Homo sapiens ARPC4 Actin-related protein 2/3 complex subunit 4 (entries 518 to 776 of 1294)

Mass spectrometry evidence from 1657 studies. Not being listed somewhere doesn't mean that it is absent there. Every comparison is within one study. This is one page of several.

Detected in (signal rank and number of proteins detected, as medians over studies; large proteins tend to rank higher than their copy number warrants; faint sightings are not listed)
- Caco-2 cells	#710 of 4900 (6 studies, 71 to 1400)
- bile duct	#540 of 2800 (2 studies, 380 to 690)
- WaGa cells (Homo sapiens with Merkel cell polyomavirus)	#660 of 4200 (1 study)
- liver spheroids	#790 of 5900 (1 study)
- HEK293 cells	#770 of 5500 (51 studies, middle half 590 to 1300)
- ileal surface epithelium	#340 of 1100 (1 study)
- K562 cells	#800 of 5900 (22 studies, middle half 540 to 1400)
- MDA-MB-231 cells	#670 of 4200 (37 studies, middle half 470 to 1100)
- iPSC-derived cardiac cells	#860 of 6800 (1 study)
- dermal microvascular endothelial cells	#850 of 6700 (2 studies, 220 to 1500)
- lung airway cells	#400 of 1500 (1 study)
- NUGC cells	#500 of 2200 (1 study)
- frontal lobe	#570 of 3000 (1 study)
- sonicate fluid	#450 of 1900 (2 studies, 380 to 520)
- intestine	#510 of 2400 (2 studies, 100 to 920)
- embryonic stem cells	#890 of 7100 (6 studies, 340 to 2300)
- OV81.2 cells	#900 of 7200 (1 study)
- PC-3 and PC-3M cells	#540 of 2600 (1 study)
- HD-MB03 cells	#700 of 4300 (2 studies, 610 to 790)
- nasal epithelium ALI culture	#700 of 4300 (1 study)
- Caki-2 cells	#610 of 3300 (1 study)
- GP2d cells	#840 of 6200 (1 study)
- cortical organoids	#750 of 4800 (5 studies, 500 to 2200)
- Huh7 cells	#900 of 6900 (13 studies, middle half 660 to 1000)
- NCI-H838 cells	#610 of 3100 (1 study)
- medulla oblongata	#580 of 2900 (1 study)
- cortical neurons	#500 of 2200 (1 study)
- C3A cells	#640 of 3400 (1 study)
- NCI-H1650 cells	#630 of 3300 (1 study)
- nasal epithelium ALI culture (Homo sapiens with Severe acute respiratory syndrome coronavirus 2)	#720 of 4300 (1 study)
- saliva	#310 of 790 (9 studies, middle half 280 to 380)
- ABC-1 cells	#630 of 3300 (1 study)
- cartilage	#270 of 620 (1 study)
- HFF-1 cells (Homo sapiens with Monkeypox virus)	#600 of 3000 (1 study)
- GAMG cells	#910 of 7000 (2 studies, 770 to 1100)
- hTERT-BJ-5ta fibroblasts	#530 of 2300 (1 study)
- liver	#750 of 4700 (20 studies, middle half 530 to 910)
- pancreatic cancer cells	#870 of 6300 (3 studies, 540 to 1200)
- NBL-S cells	#690 of 3900 (1 study)
- gingival crevicular fluid	#330 of 880 (1 study)
- Huh1 cells	#840 of 5900 (2 studies, 300 to 1400)
- MKN cells	#520 of 2200 (1 study)
- kidney tubular epithelial cells	#1100 of 9200 (1 study)
- HFE cells	#460 of 1700 (1 study)
- appendix	#500 of 2000 (1 study)
- DAOY cells	#860 of 5900 (2 studies, 220 to 1500)
- 2102Ep cells	#640 of 3200 (1 study)
- C1R cells	#530 of 2200 (1 study)
- SW1710 cells	#570 of 2500 (1 study)
- ileum	#670 of 3500 (1 study)
- iPSC-derived skeletal muscle cells	#380 of 1200 (1 study)
- intracranial artery	#230 of 420 (1 study)
- breast	#540 of 2300 (6 studies, 110 to 1200)
- Capan-2 cells	#560 of 2400 (3 studies, 410 to 840)
- Calu-3 cells	#980 of 7400 (1 study)
- wound fluid	#320 of 750 (1 study)
- A375R cells	#870 of 5600 (1 study)
- heart	#610 of 2800 (5 studies, 350 to 1400)
- mural thrombus	#480 of 1700 (1 study)
- HSB-2 cells	#670 of 3300 (1 study)
- colon cancer cells	#910 of 6100 (1 study)
- blood	#680 of 3400 (1 study)
- stem cell-derived islets	#800 of 4700 (1 study)
- buccal epithelial cells	#250 of 440 (1 study)
- intrahepatic cholangiocarcinoma cell lines	#610 of 2700 (1 study)
- LS180 cells	#1200 of 11000 (1 study)
- pancreatic stellate cells	#600 of 2600 (2 studies, 470 to 740)
- triple-negative breast cancer cells	#560 of 2300 (1 study)
- HSMM-C3 cells	#760 of 4100 (1 study)
- UT-7 cells	#910 of 5900 (1 study)
- cartilage chondrocytes	#660 of 3100 (1 study)
- ALL-SIL cells	#680 of 3300 (1 study)
- SNU-475 cells	#380 of 1000 (1 study)
- HEL cells	#880 of 5500 (1 study)
- synovial fluid	#260 of 490 (1 study)
- RKO cells	#870 of 5200 (9 studies, middle half 660 to 1200)
- pancreas	#720 of 3600 (6 studies, 130 to 1200)
- HCC38 cells	#370 of 960 (1 study)
- BE(2)-C cells	#890 of 5400 (2 studies, 600 to 1200)
- carotid artery	#430 of 1300 (2 studies, 230 to 630)
- stem cell-derived cardiomyocyte aggregates	#770 of 4000 (1 study)
- U937 cells	#890 of 5400 (6 studies, 430 to 1400)
- myocardium	#650 of 2800 (1 study)
- Caco-2 cells (Homo sapiens with Severe acute respiratory syndrome coronavirus 2)	#870 of 5100 (4 studies, 660 to 1200)
- thrombus	#510 of 1800 (2 studies, 250 to 780)
- pancreatic stroma	#550 of 2000 (1 study)
- embryo	#420 of 1200 (1 study)
- semen	#520 of 1800 (1 study)
- visceral adipose tissue	#590 of 2300 (3 studies, 510 to 700)
- synovial membrane	#1000 of 7000 (1 study)
- vertebra bone marrow	#920 of 5400 (1 study)
- vertebral bone marrow	#350 of 760 (1 study)
- HaCaT cells (Homo sapiens with Human alphaherpesvirus 1)	#950 of 5800 (1 study)
- UM-UC-3 cells	#820 of 4100 (2 studies, 660 to 970)
- Hs 766T cells	#620 of 2400 (2 studies, 550 to 700)
- colorectal cancer organoids	#870 of 4600 (4 studies, 430 to 1200)
- brown adipocytes	#710 of 3100 (1 study)
- SK-N-SH cells (Homo sapiens with Japanese encephalitis virus)	#730 of 3200 (1 study)
- HEK293T cells	#940 of 5400 (43 studies, middle half 610 to 1400)
- colon submucosa/wall	#710 of 3000 (1 study)
- lens	#380 of 880 (2 studies, 350 to 410)
- MKN45 cells	#640 of 2400 (1 study)
- RERF-LC-KJ cells	#740 of 3300 (1 study)
- SK-N-SH cells (Homo sapiens with West Nile virus)	#730 of 3200 (1 study)
- SeAx cells	#760 of 3500 (1 study)
- KYSE-270 cells	#1200 of 8300 (1 study)
- sural nerve	#400 of 920 (1 study)
- CCRF-CEM cells	#780 of 3600 (1 study)
- Huh7 cells (Homo sapiens with Severe acute respiratory syndrome coronavirus 2)	#1000 of 5900 (2 studies)
- frontal cortex	#790 of 3700 (5 studies, 180 to 960)
- A673 cells	#1000 of 5900 (2 studies, 830 to 1200)
- NUGC-4 cells	#640 of 2300 (1 study)
- MOLT-16 cells	#770 of 3400 (1 study)
- spleen	#760 of 3200 (1 study)
- Hs 578T cells	#1000 of 5600 (2 studies, 890 to 1100)
- follicular fluid	#420 of 980 (1 study)
- LNCaP cells	#940 of 5000 (8 studies, middle half 530 to 1100)
- sperm	#850 of 4000 (7 studies, 430 to 1600)
- U2OS cells	#940 of 5000 (19 studies, middle half 520 to 1400)
- HGEK-16 gingival keratinocytes (Homo sapiens with Aggregatibacter aphrophilus)	#770 of 3300 (1 study)
- PNT1A cells	#980 of 5300 (1 study)
- A549 cells (Homo sapiens with Human adenovirus C serotype 5)	#1000 of 5600 (1 study)
- kidney cortex	#760 of 3100 (3 studies, 140 to 870)
- premotor cortex	#820 of 3700 (1 study)
- Caki-1 cells	#640 of 2200 (3 studies, 420 to 780)
- UPMM2 cells	#740 of 3000 (1 study)
- VM-Cub-1 cells	#660 of 2400 (1 study)
- colon mucosa	#830 of 3700 (4 studies, 540 to 930)
- fibroblasts (Homo sapiens with human cytomegalovirus)	#1100 of 6600 (1 study)
- white matter	#610 of 2000 (6 studies, 310 to 1300)
- PeTa cells	#830 of 3700 (1 study)
- lymph node	#610 of 2000 (1 study)
- differentiated neural progenitor cells	#1100 of 5900 (1 study)
- UPMM3 cells	#780 of 3200 (1 study)
- H1792 cells	#740 of 2900 (1 study)
- SU.86.86 cells	#1200 of 7900 (1 study)
- left ventricle	#980 of 5000 (5 studies, 600 to 1200)
- OMM2.5 cells	#800 of 3400 (1 study)
- KM12L4a cells	#1000 of 5600 (1 study)
- DLD-1 cells	#860 of 3800 (9 studies, middle half 720 to 1000)
- left atrium	#1000 of 5300 (1 study)
- SK-N-SH cells	#800 of 3300 (1 study)
- MDA-MB-436 cells	#560 of 1600 (1 study)
- Huh7 xenograft tumor (Homo sapiens with Mus musculus)	#930 of 4400 (1 study)
- kidney tubulointerstitium	#1200 of 6800 (1 study)
- HK-2 cells	#950 of 4600 (2 studies, 880 to 1000)
- dental pulp	#410 of 870 (1 study)
- thyroid	#620 of 1900 (3 studies, 620 to 780)
- bladder cancer cell lines	#980 of 4900 (1 study)
- pericytes (Homo sapiens with Human immunodeficiency virus 1 with Severe acute respiratory syndrome coronavirus 2)	#1100 of 6500 (1 study)
- MKL-1 cells (Homo sapiens with Merkel cell polyomavirus)	#890 of 3900 (1 study)
- OKF6/TERT1 cells	#910 of 4100 (1 study)
- WPMY-1 cells	#790 of 3100 (1 study)
- Huh7 cells (Homo sapiens with SARS coronavirus)	#1200 of 6500 (1 study)
- cultured breast cell line	#1200 of 6900 (1 study)
- 293T cells	#1100 of 5400 (2 studies, 840 to 1300)
- infrarenal aorta	#700 of 2300 (1 study)
- epiretinal membrane	#490 of 1200 (1 study)
- 3D intestinal model (Homo sapiens with Entamoeba histolytica)	#510 of 1200 (1 study)
- HK-2 cells (Homo sapiens with Severe acute respiratory syndrome coronavirus 2)	#950 of 4300 (1 study)
- nucleus pulposus	#420 of 830 (1 study)
- 293T cells (Homo sapiens with Severe acute respiratory syndrome coronavirus 2)	#1300 of 7600 (1 study)
- NT2-D1 cells	#1000 of 4800 (1 study)
- SCaBER cells	#1100 of 5400 (1 study)
- SW480 and SW620 cells	#880 of 3700 (1 study)
- myospheres	#720 of 2500 (1 study)
- blood plasma	#490 of 1100 (2 studies, 470 to 510)
- cervix	#310 of 460 (1 study)
- placental villi (Homo sapiens with Zika virus)	#830 of 3200 (1 study)
- SET-2 cells	#1100 of 5900 (1 study)
- motor cortex	#820 of 3000 (1 study)
- Huh7 cells (Homo sapiens with Dengue virus)	#630 of 1800 (1 study)
- EBC-1 cells	#1200 of 7100 (1 study)
- HGEK-16 gingival keratinocytes (Homo sapiens with Aggregatibacter actinomycetemcomitans)	#850 of 3300 (1 study)
- chorionic villi	#580 of 1500 (1 study)
- pancreatic cancer cell lines	#880 of 3500 (1 study)
- pluripotent stem cell-derived neurons	#950 of 4100 (1 study)
- HaCaT cells	#740 of 2500 (9 studies, middle half 500 to 990)
- WM-266-4 cells	#740 of 2500 (1 study)
- HBLAK cells	#730 of 2400 (1 study)
- Ewing sarcoma cells	#1300 of 7300 (1 study)
- HepAD38 cells	#1000 of 4400 (1 study)
- 786-O cells	#660 of 1900 (2 studies, 430 to 880)
- PEER cells	#880 of 3400 (1 study)
- HFFF-TERT fibroblasts (Homo sapiens with Vaccinia virus)	#1300 of 6900 (2 studies, 770 to 1800)
- SK-MEL-239 cells	#1000 of 4700 (1 study)
- SK-N-BE(2) cells	#1200 of 6600 (2 studies, 140 to 2300)
- umbilical artery	#340 of 500 (1 study)
- HFFF-TERT fibroblasts	#1300 of 6900 (2 studies, 730 to 1800)
- pericytes (Homo sapiens with Severe acute respiratory syndrome coronavirus 2)	#1200 of 6500 (1 study)
- VCaP cells	#1200 of 6300 (2 studies, 900 to 1500)
- tubulointerstitium	#550 of 1300 (1 study)
- iPS cells	#890 of 3400 (5 studies, 260 to 1200)
- skeletal muscle organoids	#470 of 920 (1 study)
- UPMD2 cells	#870 of 3200 (1 study)
- right atrial appendage	#970 of 3900 (1 study)
- hepatocyte spheroids	#880 of 3200 (3 studies, 760 to 1400)
- heart left ventricle	#860 of 3100 (5 studies, 730 to 1600)
- iPSC-derived cortical neurons	#1100 of 5500 (2 studies, 520 to 1800)
- nasal secretions	#580 of 1400 (1 study)
- adipocytes	#950 of 3700 (2 studies, 650 to 1200)
- MDA-MB-468 cells	#1200 of 5600 (5 studies, 860 to 1700)
- BT-549 cells	#1200 of 5900 (4 studies, 630 to 2500)
- breast cell lines	#760 of 2300 (1 study)
- KARPAS-45 cells	#900 of 3400 (1 study)
- adrenal medulla	#770 of 2400 (1 study)
- LNCaP AI cells	#1300 of 6700 (1 study)
- Huh7 cells (Homo sapiens with Zika virus)	#670 of 1800 (1 study)
- SW48 cells	#910 of 3400 (1 study)
- P12-ICHIKAWA cells	#900 of 3300 (1 study)
- craniopharyngioma	#940 of 3600 (1 study)
- MCF7 and T47D cells	#1400 of 7400 (1 study)
- soleus muscle	#950 of 3600 (1 study)
- T47D cells	#1000 of 4300 (8 studies, middle half 820 to 1400)
- Ishikawa cells	#1200 of 5400 (2 studies, 1100 to 1200)
- uterosacral ligament	#470 of 870 (1 study)
- N/TERT-1 keratinocytes	#1300 of 6900 (1 study)
- Panc 10.05 cells	#1200 of 5500 (1 study)
- PL45 cells	#800 of 2500 (1 study)
- low-grade serous ovarian cancer cells	#940 of 3400 (1 study)
- HGEK-16 gingival keratinocytes (Homo sapiens with Aggregatibacter aphrophilus with Aggregatibacter actinomycetemcomitans)	#930 of 3300 (1 study)
- HCT116 cells	#1200 of 5100 (32 studies, middle half 740 to 1800)
- inner annulus fibrosus	#500 of 970 (1 study)
- mammary gland	#500 of 950 (1 study)
- skeletal muscle	#860 of 2700 (11 studies, middle half 770 to 1100)
- induced hepatocytes	#1300 of 5900 (1 study)
- interventricular septum	#1200 of 5400 (1 study)
- H1975 cells	#900 of 3000 (1 study)
- hepatocytes	#990 of 3500 (7 studies, 660 to 1200)
- amniotic fluid cells	#700 of 1800 (3 studies, 550 to 960)
- iPSC-derived neuronal cells	#1500 of 7600 (1 study)
- outer annulus fibrosus	#650 of 1500 (1 study)
- HFFF-TERT fibroblasts (Homo sapiens with human cytomegalovirus)	#1300 of 5800 (1 study)
- placental villi	#960 of 3200 (1 study)
- H9 embryonic stem cells	#1100 of 4600 (1 study)
- MO3.13 cells	#860 of 2600 (2 studies, 790 to 930)
- HPB-ALL cells	#970 of 3200 (1 study)
- amygdala	#710 of 1700 (1 study)
- HGEK-16 gingival keratinocytes	#950 of 3100 (1 study)
- CFPAC-1 cells	#800 of 2200 (2 studies, 690 to 900)
- HFFF2 cells	#1400 of 6700 (1 study)
- HCCLM3 cells	#1300 of 5800 (1 study)
- Kasumi-1 cells	#1200 of 4500 (3 studies, 860 to 2000)
- LM2 cells	#1500 of 7400 (1 study)
- endothelial cells	#910 of 2700 (2 studies, 340 to 1500)
- stem cell-derived cerebral organoids	#1300 of 5600 (1 study)
- brainstem organoids	#970 of 3000 (1 study)
- RH36 cells	#1200 of 4300 (1 study)
- SK-BR-3 cells	#1300 of 5600 (3 studies, 1000 to 1700)
- HPAC cells	#880 of 2400 (3 studies, 480 to 1300)
- luminal progenitor cells	#1400 of 5800 (1 study)
- low-grade serous ovarian carcinoma cell lines	#1300 of 5500 (1 study)
- left ventricle myocardium	#940 of 2700 (2 studies, 820 to 1100)
- internal thoracic artery endothelial cells	#990 of 3000 (1 study)
- H460 cells	#1300 of 4800 (2 studies, 1200 to 1300)
- 451Lu cells	#1100 of 4000 (1 study)
- retinal pigment epithelium	#1500 of 7100 (1 study)
- tumor	#1500 of 6200 (1 study)
- pancreatic ductal adenocarcinoma cells	#710 of 1400 (1 study)